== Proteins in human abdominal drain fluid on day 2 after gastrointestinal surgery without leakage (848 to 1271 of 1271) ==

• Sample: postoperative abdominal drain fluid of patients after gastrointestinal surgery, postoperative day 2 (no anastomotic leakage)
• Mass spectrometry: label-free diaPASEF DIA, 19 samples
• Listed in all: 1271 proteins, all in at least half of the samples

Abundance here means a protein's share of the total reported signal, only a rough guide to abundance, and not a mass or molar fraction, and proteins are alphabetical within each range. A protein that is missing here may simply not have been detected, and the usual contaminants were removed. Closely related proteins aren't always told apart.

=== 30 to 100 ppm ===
• ADAMTS13 A disintegrin and metalloproteinase with thrombospondin motifs 13 [Q76LX8]
• AKR7A2 Aflatoxin B1 aldehyde reductase member 2 [O43488]
• ALDOC Fructose-bisphosphate aldolase C [P09972]
• ARCN1 Coatomer subunit delta [P48444]
• ARRB2 Beta-arrestin-2 [P32121]
• ASL Argininosuccinate lyase [P04424]
• ATP6V1E1 V-type proton ATPase subunit E 1 [P36543]
• ATP6V1G1 V-type proton ATPase subunit G 1 [O75348]
• CANX Calnexin [P27824]
• CAPZA2 F-actin-capping protein subunit alpha-2 [P47755]
• CCL14 C-C motif chemokine 14 [Q16627]
• CMPK1 UMP-CMP kinase [P30085]
• COL4A2 Collagen alpha-2(IV) chain [P08572]
• COL5A1 Collagen alpha-1(V) chain [P20908]
• CPNE1 Copine-1 [Q99829]
• CPPED1 Serine/threonine-protein phosphatase CPPED1 [Q9BRF8]
• CYB5R3 NADH-cytochrome b5 reductase 3 [P00387]
• CYBA Cytochrome b-245 light chain [P13498]
• DSG2 Desmoglein-2 [Q14126]
• ENO3 Beta-enolase [P13929]
• FBXO7 F-box only protein 7 [Q9Y3I1]
• GCLM Glutamate--cysteine ligase regulatory subunit [P48507]
• GGCT Gamma-glutamylcyclotransferase [O75223]
• GRHPR Glyoxylate reductase/hydroxypyruvate reductase [Q9UBQ7]
• H1-0 Histone H1.0 [P07305]
• HCLS1 Hematopoietic lineage cell-specific protein [P14317]
• HMOX1 Heme oxygenase 1 [P09601]
• HTRA1 Serine protease HTRA1 [Q92743]
• ICAM1 Intercellular adhesion molecule 1 [P05362]
• ILF2 Interleukin enhancer-binding factor 2 [Q12905]
• MARCKS Myristoylated alanine-rich C-kinase substrate [P29966]
• MTHFD1 C-1-tetrahydrofolate synthase, cytoplasmic [P11586]
• MYO1F Unconventional myosin-If [O00160]
• NONO Non-POU domain-containing octamer-binding protein [Q15233]
• NPM1 Nucleophosmin [P06748]
• NSFL1C NSFL1 cofactor p47 [Q9UNZ2]
• OSTF1 Osteoclast-stimulating factor 1 [Q92882]
• OXSR1 Serine/threonine-protein kinase OSR1 [O95747]
• PDIA4 Protein disulfide-isomerase A4 [P13667]
• PDIA6 Protein disulfide-isomerase A6 [Q15084]
• PFAS Phosphoribosylformylglycinamidine synthase [O15067]
• PKLR Pyruvate kinase PKLR [P30613]
• PLEK Pleckstrin [P08567]
• PPP2CA Serine/threonine-protein phosphatase 2A catalytic subunit alpha isoform [P67775]
• PRPS2/PRPS1 Ribose-phosphate pyrophosphokinase 2 [P11908]
• PSMB3 Proteasome subunit beta type-3 [P49720]
• PSMB9 Proteasome subunit beta type-9 [P28065]
• PSMC3 26S proteasome regulatory subunit 6A [P17980]
• PSMD5 26S proteasome non-ATPase regulatory subunit 5 [Q16401]
• PTBP1 Polypyrimidine tract-binding protein 1 [P26599]
• RAB14 Ras-related protein Rab-14 [P61106]
• RAB5C Ras-related protein Rab-5C [P51148]
• RAB8A Ras-related protein Rab-8A [P61006]
• RPL12 Large ribosomal subunit protein uL11 [P30050]
• RPL15 Large ribosomal subunit protein eL15 [P61313]
• RPS16 Small ribosomal subunit protein uS9 [P62249]
• RPS6 Small ribosomal subunit protein eS6 [P62753]
• RTN3 Reticulon-3 [O95197]
• SAR1A Small COPII coat GTPase SAR1A [Q9NR31]
• SEPTIN7 Septin-7 [Q16181]
• SET Protein SET [Q01105]
• SKAP2 Src kinase-associated phosphoprotein 2 [O75563]
• SNRPD2 Small nuclear ribonucleoprotein Sm D2 [P62316]
• SPP2 Secreted phosphoprotein 24 [Q13103]
• SRSF1 Serine/arginine-rich splicing factor 1 [Q07955]
• SRSF2 Serine/arginine-rich splicing factor 2 [Q01130]
• SULT1A1 Sulfotransferase 1A1 [P50225]
• TPM4 Tropomyosin alpha-4 chain [P67936]
• TUBA4B Tubulin-like protein alpha-4B [Q9H853]
• TUBAL3 Tubulin alpha chain-like 3 [A6NHL2]
• UROD Uroporphyrinogen decarboxylase [P06132]

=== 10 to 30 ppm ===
• ACAT2 Acetyl-CoA acetyltransferase, cytosolic [Q9BWD1]
• ACTA1 Actin, alpha skeletal muscle [P68133]
• ACTN3 Alpha-actinin-3 [Q08043]
• ACYP1 Acylphosphatase-1 [P07311]
• ADAMTSL4 ADAMTS-like protein 4 [Q6UY14]
• ADGRE5 Adhesion G protein-coupled receptor E5 [P48960]
• ADH5 Alcohol dehydrogenase class-3 [P11766]
• ADISSP Adipose-secreted signaling protein [Q9GZN8]
• AGL Glycogen debranching enzyme [P35573]
• AGO2 Protein argonaute-2 [Q9UKV8]
• ALCAM CD166 antigen [Q13740]
• ALDOB Fructose-bisphosphate aldolase B [P05062]
• ALOX5 Polyunsaturated fatty acid 5-lipoxygenase [P09917]
• AMPD3 AMP deaminase 3 [Q01432]
• AMY2A/AMY2B Pancreatic alpha-amylase [P04746]
• AP1B1 AP-1 complex subunit beta-1 [Q10567]
• AP1M1 AP-1 complex subunit mu-1 [Q9BXS5]
• APBB1IP Amyloid beta A4 precursor protein-binding family B member 1-interacting protein [Q7Z5R6]
• APOF Apolipoprotein F [Q13790]
• ARHGAP45 Rho GTPase-activating protein 45 [Q92619]
• ARHGEF1 Rho guanine nucleotide exchange factor 1 [Q92888]
• ATG3 Ubiquitin-like-conjugating enzyme ATG3 [Q9NT62]
• ATG7 Ubiquitin-like modifier-activating enzyme ATG7 [O95352]
• ATP1A1 Sodium/potassium-transporting ATPase subunit alpha-1 [P05023]
• ATP2B1/ATP2B4/ATP2B3 Plasma membrane calcium-transporting ATPase 1 [P20020]
• B3GNT2 N-acetyllactosaminide beta-1,3-N-acetylglucosaminyltransferase 2 [Q9NY97]
• B4GALT1 Beta-1,4-galactosyltransferase 1 [P15291]
• BIN2 Bridging integrator 2 [Q9UBW5]
• BUB3 Mitotic checkpoint protein BUB3 [O43684]
• CAST Calpastatin [P20810]
• CBR1 Carbonyl reductase [NADPH] 1 [P16152]
• CBR3/CBR1 Carbonyl reductase [NADPH] 3 [O75828]
• CBX3 Chromobox protein homolog 3 [Q13185]
• CCS Copper chaperone for superoxide dismutase [O14618]
• CD109 CD109 antigen [Q6YHK3]
• CEACAM8 Cell adhesion molecule CEACAM8 [P31997]
• CES1 Liver carboxylesterase 1 [P23141]
• CLEC11A C-type lectin domain family 11 member A [Q9Y240]
• CLIC4 Chloride intracellular channel protein 4 [Q9Y696]
• COASY Bifunctional coenzyme A synthase [Q13057]
• COL5A2 Collagen alpha-2(V) chain [P05997]
• COLEC11 Collectin-11 [Q9BWP8]
• COPA Coatomer subunit alpha [P53621]
• COPB2 Coatomer subunit beta' [P35606]
• COPS2 COP9 signalosome complex subunit 2 [P61201]
• COPS3 COP9 signalosome complex subunit 3 [Q9UNS2]
• COPS4 COP9 signalosome complex subunit 4 [Q9BT78]
• COPS5 COP9 signalosome complex subunit 5 [Q92905]
• CORO1B Coronin-1B [Q9BR76]
• CPQ Carboxypeptidase Q [Q9Y646]
• CR1 Complement receptor type 1 [P17927]
• CRLF3 Cytokine receptor-like factor 3 [Q8IUI8]
• CSE1L Exportin-2 [P55060]
• CSK Tyrosine-protein kinase CSK [P41240]
• CST6 Cystatin-M [Q15828]
• CTSH Pro-cathepsin H [P09668]
• CUL2 Cullin-2 [Q13617]
• CUL3 Cullin-3 [Q13618]
• CYCS Cytochrome c [P99999]
• CYFIP2 Cytoplasmic FMR1-interacting protein 2 [Q96F07]
• DAG1 Dystroglycan 1 [Q14118]
• DARS1 Aspartate--tRNA ligase, cytoplasmic [P14868]
• DCTN1 Dynactin subunit 1 [Q14203]
• DDX17 Probable ATP-dependent RNA helicase DDX17 [Q92841]
• DDX3X ATP-dependent RNA helicase DDX3X [O00571]
• DERA Deoxyribose-phosphate aldolase [Q9Y315]
• DHX15 ATP-dependent RNA helicase DHX15 [O43143]
• DHX9 ATP-dependent RNA helicase A [Q08211]
• DIAPH1 Protein diaphanous homolog 1 [O60610]
• DNM2 Dynamin-2 [P50570]
• DNPEP Aspartyl aminopeptidase [Q9ULA0]
• DOCK2 Dedicator of cytokinesis protein 2 [Q92608]
• DPYD Dihydropyrimidine dehydrogenase [NADP(+)] [Q12882]
• DYNC1H1 Cytoplasmic dynein 1 heavy chain 1 [Q14204]
• DYNLL1/DYNLL2 Dynein light chain 1, cytoplasmic [P63167]
• EEF1B2 Elongation factor 1-beta [P24534]
• EHD4/EHD1 EH domain-containing protein 4 [Q9H223]
• EIF2S1 Eukaryotic translation initiation factor 2 subunit 1 [P05198]
• EIF2S3 Eukaryotic translation initiation factor 2 subunit 3 [P41091]
• EIF3A Eukaryotic translation initiation factor 3 subunit A [Q14152]
• EIF3B Eukaryotic translation initiation factor 3 subunit B [P55884]
• EIF3CL/EIF3C Eukaryotic translation initiation factor 3 subunit C-like protein [B5ME19]
• EIF4A2 Eukaryotic initiation factor 4A-II [Q14240]
• EIF4E Eukaryotic translation initiation factor 4E [P06730]
• EPRS1 Bifunctional glutamate/proline--tRNA ligase [P07814]
• EPX Eosinophil peroxidase [P11678]
• ERAP1 Endoplasmic reticulum aminopeptidase 1 [Q9NZ08]
• ETF1 Eukaryotic peptide chain release factor subunit 1 [P62495]
• EWSR1 RNA-binding protein EWS [Q01844]
• FASN Fatty acid synthase [P49327]
• FBLN2 Fibulin-2 [P98095]
• FBP1 Fructose-1,6-bisphosphatase 1 [P09467]
• FEN1 Flap endonuclease 1 [P39748]
• FGR Tyrosine-protein kinase Fgr [P09769]
• FH Fumarate hydratase, mitochondrial [P07954]
• FHL1 Four and a half LIM domains protein 1 [Q13642]
• FKBP3 Peptidyl-prolyl cis-trans isomerase FKBP3 [Q00688]
• FLII Protein flightless-1 homolog [Q13045]
• FLNC Filamin-C [Q14315]
• FLOT2 Flotillin-2 [Q14254]
• FMNL1 Formin-like protein 1 [O95466]
• FN3KRP Ketosamine-3-kinase [Q9HA64]
• FSCN1 Fascin [Q16658]
• FTL Ferritin light chain [P02792]
• FUCA1 Tissue alpha-L-fucosidase [P04066]
• FUCA2 Plasma alpha-L-fucosidase [Q9BTY2]
• FUS RNA-binding protein FUS [P35637]
• GIMAP4 GTPase IMAP family member 4 [Q9NUV9]
• GLRX3 Glutaredoxin-3 [O76003]
• GMPPA Mannose-1-phosphate guanylyltransferase regulatory subunit alpha [Q96IJ6]
• GMPPB Mannose-1-phosphate guanylyltransferase catalytic subunit beta [Q9Y5P6]
• GMPR GMP reductase 1 [P36959]
• GNAI3 Guanine nucleotide-binding protein G(i) subunit alpha-3 [P08754]
• GNB2 Guanine nucleotide-binding protein G(I)/G(S)/G(T) subunit beta-2 [P62879]
• GNS N-acetylglucosamine-6-sulfatase [P15586]
• GOT2 Aspartate aminotransferase, mitochondrial [P00505]
• GPD1 Glycerol-3-phosphate dehydrogenase [NAD(+)], cytoplasmic [P21695]
• GPS1 COP9 signalosome complex subunit 1 [Q13098]
• GPX4 Phospholipid hydroperoxide glutathione peroxidase GPX4 [P36969]
• GYS1 Glycogen [starch] synthase, muscle [P13807]
• H2BC26 Histone H2B type 3-B [Q8N257]
• HARS1 Histidine--tRNA ligase, cytoplasmic [P12081]
• HBZ Hemoglobin subunit zeta [P02008]
• HCK Tyrosine-protein kinase HCK [P08631]
• HEXB Beta-hexosaminidase subunit beta [P07686]
• HK1 Hexokinase-1 [P19367]
• HLA-B HLA class I histocompatibility antigen, B alpha chain [P01889]
• HNRNPF Heterogeneous nuclear ribonucleoprotein F [P52597]
• HNRNPH1/HNRNPH2 Heterogeneous nuclear ribonucleoprotein H [P31943]
• HNRNPR Heterogeneous nuclear ribonucleoprotein R [O43390]
• HNRNPUL1 Heterogeneous nuclear ribonucleoprotein U-like protein 1 [Q9BUJ2]
• HNRNPUL2 Heterogeneous nuclear ribonucleoprotein U-like protein 2 [Q1KMD3]
• HP1BP3 Heterochromatin protein 1-binding protein 3 [Q5SSJ5]
• HSPD1 60 kDa heat shock protein, mitochondrial [P10809]
• HYOU1 Hypoxia up-regulated protein 1 [Q9Y4L1]
• ICAM3 Intercellular adhesion molecule 3 [P32942]
• IDE Insulin-degrading enzyme [P14735]
• IDH2 Isocitrate dehydrogenase [NADP], mitochondrial [P48735]
• IGF1 Insulin-like growth factor 1 [P05019]
• IGHV1-58 Immunoglobulin heavy variable 1-58 [A0A0C4DH39]
• IGHV3-20 Immunoglobulin heavy variable 3-20 [A0A0C4DH32]
• IGKV1D-13/IGKV1-13 Immunoglobulin kappa variable 1D-13 [A0A0B4J2D9]
• IGLV5-37 Immunoglobulin lambda variable 5-37 [A0A075B6J1]
• IL16 Pro-interleukin-16 [Q14005]
• IPO7 Importin-7 [O95373]
• IQGAP2 Ras GTPase-activating-like protein IQGAP2 [Q13576]
• ITGB1 Integrin beta-1 [P05556]
• KCNAB2 Voltage-gated potassium channel subunit beta-2 [Q13303]
• KHDRBS1 KH domain-containing, RNA-binding, signal transduction-associated protein 1 [Q07666]
• LAMA2 Laminin subunit alpha-2 [P24043]
• LMAN2 Vesicular integral-membrane protein VIP36 [Q12907]
• LRRC59 Leucine-rich repeat-containing protein 59 [Q96AG4]
• LSP1 Lymphocyte-specific protein 1 [P33241]
• LZIC Protein LZIC [Q8WZA0]
• MAGOH/MAGOHB Protein mago nashi homolog [P61326]
• MAP2K1 Dual specificity mitogen-activated protein kinase kinase 1 [Q02750]
• MAP2K2/MAP2K1 Dual specificity mitogen-activated protein kinase kinase 2 [P36507]
• MAPRE1 Microtubule-associated protein RP/EB family member 1 [Q15691]
• MAT2A S-adenosylmethionine synthase isoform type-2 [P31153]
• MAT2B Methionine adenosyltransferase 2 subunit beta [Q9NZL9]
• MMP3 Stromelysin-1 [P08254]
• MOB1B/MOB1A MOB kinase activator 1B [Q7L9L4]
• MRC1 Macrophage mannose receptor 1 [P22897]
• MSRA Mitochondrial peptide methionine sulfoxide reductase [Q9UJ68]
• MTAP S-methyl-5'-thioadenosine phosphorylase [Q13126]
• MXRA5 Matrix-remodeling-associated protein 5 [Q9NR99]
• MYADM Myeloid-associated differentiation marker [Q96S97]
• MYH2 Myosin-2 [Q9UKX2]
• MYL6 Myosin light polypeptide 6 [P60660]
• MYO1G Unconventional myosin-Ig [B0I1T2]
• NADSYN1 Glutamine-dependent NAD(+) synthetase [Q6IA69]
• NANS N-acetylneuraminate-9-phosphate synthase [Q9NR45]
• NAP1L4 Nucleosome assembly protein 1-like 4 [Q99733]
• NCAM1 Neural cell adhesion molecule 1 [P13591]
• NIBAN1 Protein Niban 1 [Q9BZQ8]
• NIF3L1 NIF3-like protein 1 [Q9GZT8]
• NIT2 Omega-amidase NIT2 [Q9NQR4]
• NMI N-myc-interactor [Q13287]
• NQO2 Ribosyldihydronicotinamide dehydrogenase [quinone] [P16083]
• NUDT5 ADP-sugar pyrophosphatase [Q9UKK9]
• OTUB1 Ubiquitin thioesterase OTUB1 [Q96FW1]
• PAICS Bifunctional phosphoribosylaminoimidazole carboxylase/phosphoribosylaminoimidazole succinocarboxamide synthetase [P22234]
• PDCD6 Programmed cell death protein 6 [O75340]
• PF4 Platelet factor 4 [P02776]
• PFDN2 Prefoldin subunit 2 [Q9UHV9]
• PHGDH D-3-phosphoglycerate dehydrogenase [O43175]
• PICALM Phosphatidylinositol-binding clathrin assembly protein [Q13492]
• PIP4K2A Phosphatidylinositol 5-phosphate 4-kinase type-2 alpha [P48426]
• PLA2G7 Platelet-activating factor acetylhydrolase [Q13093]
• PLCG2 1-phosphatidylinositol 4,5-bisphosphate phosphodiesterase gamma-2 [P16885]
• PLEKHO2 Pleckstrin homology domain-containing family O member 2 [Q8TD55]
• PLIN1 Perilipin-1 [O60240]
• PLS1 Plastin-1 [Q14651]
• PPBP Platelet basic protein [P02775]
• PPM1B/PPM1A Protein phosphatase 1B [O75688]
• PRAM1 PML-RARA-regulated adapter molecule 1 [Q96QH2]
• PRCP Lysosomal Pro-X carboxypeptidase [P42785]
• PRDX3 Thioredoxin-dependent peroxide reductase, mitochondrial [P30048]
• PREP Prolyl endopeptidase [P48147]
• PRKAR1A cAMP-dependent protein kinase type I-alpha regulatory subunit [P10644]
• PRKCD Protein kinase C delta type [Q05655]
• PRKDC DNA-dependent protein kinase catalytic subunit [P78527]
• PRMT5 Protein arginine N-methyltransferase 5 [O14744]
• PRPS1 Ribose-phosphate pyrophosphokinase 1 [P60891]
• PRPSAP2 Phosphoribosyl pyrophosphate synthase-associated protein 2 [O60256]
• PSAP Prosaposin [P07602]
• PSMC1 26S proteasome regulatory subunit 4 [P62191]
• PSMC4 26S proteasome regulatory subunit 6B [P43686]
• PSMC6 26S proteasome regulatory subunit 10B [P62333]
• PSMD1 26S proteasome non-ATPase regulatory subunit 1 [Q99460]
• PSMD11 26S proteasome non-ATPase regulatory subunit 11 [O00231]
• PSMD12 26S proteasome non-ATPase regulatory subunit 12 [O00232]
• PSMD14 26S proteasome non-ATPase regulatory subunit 14 [O00487]
• PSMD4 26S proteasome non-ATPase regulatory subunit 4 [P55036]
• PSMD7 26S proteasome non-ATPase regulatory subunit 7 [P51665]
• PSMF1 Proteasome inhibitor PI31 subunit [Q92530]
• PTPRE Receptor-type tyrosine-protein phosphatase epsilon [P23469]
• PTPRG Receptor-type tyrosine-protein phosphatase gamma [P23470]
• PTPRJ Receptor-type tyrosine-protein phosphatase eta [Q12913]
• PURA Transcriptional activator protein Pur-alpha [Q00577]
• PYGB Glycogen phosphorylase, brain form [P11216]
• QDPR Dihydropteridine reductase [P09417]
• RAB1A Ras-related protein Rab-1A [P62820]
• RAB1B Ras-related protein Rab-1B [Q9H0U4]
• RAB21 Ras-related protein Rab-21 [Q9UL25]
• RAB31 Ras-related protein Rab-31 [Q13636]
• RAB32 Ras-related protein Rab-32 [Q13637]
• RAB5B Ras-related protein Rab-5B [P61020]
• RALB Ras-related protein Ral-B [P11234]
• RANBP1 Ran-specific GTPase-activating protein [P43487]
• RAP1A Ras-related protein Rap-1A [P62834]
• RAP2B Ras-related protein Rap-2b [P61225]
• RARRES2 Retinoic acid receptor responder protein 2 [Q99969]
• RBMX RNA-binding motif protein, X chromosome [P38159]
• RCC2 Protein RCC2 [Q9P258]
• RDX Radixin [P35241]
• RHCE/RHD Blood group Rh(CE) polypeptide [P18577]
• RNASET2 Ribonuclease T2 [O00584]
• ROCK1 Rho-associated protein kinase 1 [Q13464]
• RP2 Protein XRP2 [O75695]
• RPL10A Large ribosomal subunit protein uL1 [P62906]
• RPL18 Large ribosomal subunit protein eL18 [Q07020]
• RPL22 Large ribosomal subunit protein eL22 [P35268]
• RPL3 Large ribosomal subunit protein uL3 [P39023]
• RPL30 Large ribosomal subunit protein eL30 [P62888]
• RPL4 Large ribosomal subunit protein uL4 [P36578]
• RPL6 Large ribosomal subunit protein eL6 [Q02878]
• RPL7 Large ribosomal subunit protein uL30 [P18124]
• RPL7A Large ribosomal subunit protein eL8 [P62424]
• RPS11 Small ribosomal subunit protein uS17 [P62280]
• RPS12 Small ribosomal subunit protein eS12 [P25398]
• RPS14 Small ribosomal subunit protein uS11 [P62263]
• RPS19 Small ribosomal subunit protein eS19 [P39019]
• RPS20 Small ribosomal subunit protein uS10 [P60866]
• RPS28 Small ribosomal subunit protein eS28 [P62857]
• RPS4X Small ribosomal subunit protein eS4, X isoform [P62701]
• RPS7 Small ribosomal subunit protein eS7 [P62081]
• RPSA Small ribosomal subunit protein uS2 [P08865]
• RTN4 Reticulon-4 [Q9NQC3]
• RUVBL1 RuvB-like 1 [Q9Y265]
• SARS1 Serine--tRNA ligase, cytoplasmic [P49591]
• SASH3 SAM and SH3 domain-containing protein 3 [O75995]
• SCFD1 Sec1 family domain-containing protein 1 [Q8WVM8]
• SEC22B Vesicle-trafficking protein SEC22b [O75396]
• SEPTIN9 Septin-9 [Q9UHD8]
• SERPINB8 Serpin B8 [P50452]
• SNRPB/SNRPN Small nuclear ribonucleoprotein-associated proteins B and B' [P14678]
• SNX2 Sorting nexin-2 [O60749]
• SNX3 Sorting nexin-3 [O60493]
• SORD Sorbitol dehydrogenase [Q00796]
• SSB Lupus La protein [P05455]
• STAT5A/STAT5B Signal transducer and activator of transcription 5A [P42229]
• STK4 Serine/threonine-protein kinase 4 [Q13043]
• STMN1 Stathmin [P16949]
• SYNCRIP Heterogeneous nuclear ribonucleoprotein Q [O60506]
• TANGO2 Transport and Golgi organization protein 2 homolog [Q6ICL3]
• TARS1 Threonine--tRNA ligase 1, cytoplasmic [P26639]
• TCN1 Transcobalamin-1 [P20061]
• TES Testin [Q9UGI8]
• THBS2 Thrombospondin-2 [P35442]
• TKFC Triokinase/FMN cyclase [Q3LXA3]
• TMOD1 Tropomodulin-1 [P28289]
• TMOD3 Tropomodulin-3 [Q9NYL9]
• TMPO Lamina-associated polypeptide 2, isoform alpha [P42166]
• TNFAIP6 Tumor necrosis factor-inducible gene 6 protein [P98066]
• TNNC2 Troponin C, skeletal muscle [P02585]
• TP53I3 Quinone oxidoreductase PIG3 [Q53FA7]
• TPM2 Tropomyosin beta chain [P07951]
• TPP1 Tripeptidyl-peptidase 1 [O14773]
• TPT1 Translationally-controlled tumor protein [P13693]
• TTLL12 Tubulin--tyrosine ligase-like protein 12 [Q14166]
• TTN Titin [Q8WZ42]
• TXNDC5 Thioredoxin domain-containing protein 5 [Q8NBS9]
• UBE2K Ubiquitin-conjugating enzyme E2 K [P61086]
• UBE2O (E3-independent) E2 ubiquitin-conjugating enzyme [Q9C0C9]
• UFM1 Ubiquitin-fold modifier 1 [P61960]
• UNC13D Protein unc-13 homolog D [Q70J99]
• USO1 General vesicular transport factor p115 [O60763]
• USP15 Ubiquitin carboxyl-terminal hydrolase 15 [Q9Y4E8]
• VPS26A Vacuolar protein sorting-associated protein 26A [O75436]
• VPS4B Vacuolar protein sorting-associated protein 4B [O75351]
• WAS Actin nucleation-promoting factor WAS [P42768]
• WDR77 Methylosome protein WDR77 [Q9BQA1]
• XPNPEP1 Xaa-Pro aminopeptidase 1 [Q9NQW7]
• XPO7 Exportin-7 [Q9UIA9]
• YARS1 Tyrosine--tRNA ligase, cytoplasmic [P54577]

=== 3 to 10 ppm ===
• ACO1 Cytoplasmic aconitate hydratase [P21399]
• ACTR1A Alpha-centractin [P61163]
• ADD3 Gamma-adducin [Q9UEY8]
• ATP6V1H V-type proton ATPase subunit H [Q9UI12]
• BAX Apoptosis regulator BAX [Q07812]
• CAVIN1 Caveolae-associated protein 1 [Q6NZI2]
• CDH13 Cadherin-13 [P55290]
• CNP 2',3'-cyclic-nucleotide 3'-phosphodiesterase [P09543]
• CNTN1 Contactin-1 [Q12860]
• COPG1 Coatomer subunit gamma-1 [Q9Y678]
• EIF3E Eukaryotic translation initiation factor 3 subunit E [P60228]
• F7 Coagulation factor VII [P08709]
• GNAS Guanine nucleotide-binding protein G(s) subunit alpha isoforms XLas [Q5JWF2]
• HLA-DRA HLA class II histocompatibility antigen, DR alpha chain [P01903]
• HPCAL1 Hippocalcin-like protein 1 [P37235]
• HSD17B4 Peroxisomal multifunctional enzyme type 2 [P51659]
• HSPA9 Stress-70 protein, mitochondrial [P38646]
• IFI35 Interferon-induced 35 kDa protein [P80217]
• IPO9 Importin-9 [Q96P70]
• ISG15 Ubiquitin-like protein ISG15 [P05161]
• LRRFIP1 Leucine-rich repeat flightless-interacting protein 1 [Q32MZ4]
• LYN Tyrosine-protein kinase Lyn [P07948]
• MARCO Macrophage receptor MARCO [Q9UEW3]
• MFAP4 Microfibril-associated glycoprotein 4 [P55083]
• MYOM2 Myomesin-2 [P54296]
• NACA Nascent polypeptide-associated complex subunit alpha, muscle-specific form [E9PAV3]
• NAP1L1 Nucleosome assembly protein 1-like 1 [P55209]
• NAPA Alpha-soluble NSF attachment protein [P54920]
• NUDT21 Cleavage and polyadenylation specificity factor subunit 5 [O43809]
• PITPNA Phosphatidylinositol transfer protein alpha isoform [Q00169]
• PITPNB Phosphatidylinositol transfer protein beta isoform [P48739]
• PXDN Peroxidasin homolog [Q92626]
• QARS1 Glutamine--tRNA ligase [P47897]
• RARS1 Arginine--tRNA ligase, cytoplasmic [P54136]
• RPL13 Large ribosomal subunit protein eL13 [P26373]
• RPL18A Large ribosomal subunit protein eL20 [Q02543]
• SCP2 Sterol carrier protein 2 [P22307]
• SDCBP Syntenin-1 [O00560]
• SEPTIN2 Septin-2 [Q15019]
• SLC16A3 Monocarboxylate transporter 4 [O15427]
• SND1 Staphylococcal nuclease domain-containing protein 1 [Q7KZF4]
• SRP14 Signal recognition particle 14 kDa protein [P37108]
• STK10 Serine/threonine-protein kinase 10 [O94804]
• SYK Tyrosine-protein kinase SYK [P43405]
• TAOK3 Serine/threonine-protein kinase TAO3 [Q9H2K8]
• TARDBP TAR DNA-binding protein 43 [Q13148]
• YBX3/YBX1 Y-box-binding protein 3 [P16989]